Arabidopsis thaliana GRF4 – 14-3-3-like protein GF14 phi

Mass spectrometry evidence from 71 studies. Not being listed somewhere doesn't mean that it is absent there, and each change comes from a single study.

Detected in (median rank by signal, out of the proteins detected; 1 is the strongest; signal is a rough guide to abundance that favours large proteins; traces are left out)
• root  rank 55 of 4800 (7 studies, 23 to 310)
• cell suspension culture  rank 64 of 4800 (1 study)
• rosette  rank 110 of 3800 (3 studies, 72 to 1000)
• mature pollen  rank 120 of 3700 (1 study)
• seedling (Arabidopsis thaliana with Actinacidiphila bryophytorum)  rank 110 of 2400 (1 study)
• seedling (Arabidopsis thaliana with Actinacidiphila cocklensis)  rank 110 of 2400 (1 study)
• leaf trichomes  rank 97 of 940 (1 study)
• dry seed  rank 320 of 2800 (1 study)
• whole plant  rank 440 of 4600 (5 studies, 69 to 1000)
• shoot  rank 450 of 4400 (5 studies, 89 to 1700)
• cultured cells  rank 400 of 3500 (3 studies, 84 to 440)
• seed  rank 590 of 4400 (2 studies, 550 to 630)
• seedling  rank 630 of 3900 (18 studies, middle half 250 to 740)
• leaf  rank 630 of 2500 (15 studies, middle half 560 to 810)
• leaf epidermis (Arabidopsis thaliana with Fusarium graminearum)  rank 1100 of 3600 (1 study)
• leaf epidermis  rank 1200 of 3700 (1 study)
• embryo  rank 1000 of 1900 (1 study)

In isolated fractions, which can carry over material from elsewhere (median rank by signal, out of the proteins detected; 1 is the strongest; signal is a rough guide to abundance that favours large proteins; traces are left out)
• cell suspension culture, soluble fraction  rank 62 of 6000 (1 study)
• hypocotyl, cytosol  rank 150 of 2900 (1 study)
• leaf, cell wall  rank 170 of 2300 (1 study)
• hypocotyl, membranes  rank 170 of 910 (1 study)
• seedling, heat-stable proteome  rank 160 of 650 (1 study)
• leaf, membranes  rank 490 of 2600 (1 study)
• chloroplasts  rank 640 of 3700 (1 study)
• root, plasma membrane  rank 960 of 4800 (1 study)
• cultured cells, clathrin-coated vesicles  rank 830 of 3400 (1 study)
• inflorescence, nuclei-enriched extract  rank 850 of 3200 (1 study)
• seed, monosomes  rank 1400 of 6300 (1 study)
• seed, polysomes  rank 1700 of 6400 (1 study)

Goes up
• seeds of Arabidopsis thaliana accession Cvi-0 vs seeds of Arabidopsis thaliana accession Col-0; Cvi-0 vs Col-0, imbibed seeds, polysomal fraction: 2.7x (n=3)
• 6-day-old Arabidopsis thaliana gun1-102 mutant seedlings; lincomycin vs untreated, in gun1-102 mutant: 1.5x (n=3)
• Arabidopsis thaliana Col-0 plants; nitrogen starvation vs control with nitrogen: 1.6x (n=4)
• Arabidopsis thaliana plants; nitrogen starvation vs control with nitrogen, in atg5 knockout: 1.7x (n=4)
• Arabidopsis thaliana plants; nitrogen starvation vs control with nitrogen, in atg7 knockout: 1.6x (n=4)

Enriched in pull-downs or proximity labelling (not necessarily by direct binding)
• anti-GFP pull-downs from three-week-old Arabidopsis thaliana plants; SWP73A-YFP pull-down vs YFP-only control: 3.1x (n=6)
• anti-GFP pull-downs from three-week-old Arabidopsis thaliana plants; SWP73B-YFP pull-down vs YFP-only control: 5.7x (n=6)
• anti-GFP pull-downs from three-week-old Arabidopsis thaliana plants; SWI3D-YFP pull-down vs YFP-only control: 4.4x (n=3)
• streptavidin pull-downs from biotin-treated rhm1-1 mutant seedlings expressing TurboID-YFP-LTI6b vs streptavidin pull-downs from biotin-treated rhm1-1 mutant seedlings without TurboID construct; TurboID-YFP-LTI6b pull-down vs untagged rhm1-1 background: quantified only in LTI6b in rhm1-1 (n=3)
• anti-HA pull-downs of nuclear extracts from Arabidopsis thaliana seedlings; 3HA-mCherry-FD pull-down vs control pull-down: quantified only in FD bait (n=3)
• GFP-trap pull-downs from nuclei of Arabidopsis thaliana shoot tissue; CHR4 pull-down vs YFP alone: 6.1x (n=3)